Ixodes ricinus V5HYT0 (Putative upheld)

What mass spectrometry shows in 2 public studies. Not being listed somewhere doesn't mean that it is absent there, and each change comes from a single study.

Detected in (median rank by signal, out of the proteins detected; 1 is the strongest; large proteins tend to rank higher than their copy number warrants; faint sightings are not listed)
midgut  no. 93 of 940 (2 studies, 77 to 110)

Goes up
5 days of feeding vs unfed [midgut of adult female Ixodes ricinus ticks]: 2.1× (n=3)
4 days after detachment vs unfed [midgut of adult female Ixodes ricinus ticks]: 2.3× (n=3)
6 days after detachment vs unfed [midgut of adult female Ixodes ricinus ticks]: 2.6× (n=3)